**N,N,N-Trimethyllysine**

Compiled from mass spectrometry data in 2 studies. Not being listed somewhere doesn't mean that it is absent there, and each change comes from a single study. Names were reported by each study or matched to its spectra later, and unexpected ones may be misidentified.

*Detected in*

* urine (Homo sapiens) [1 study]
* brain (Mus musculus) [1 study]
* heart (Mus musculus) [1 study]
* liver (Mus musculus) [1 study]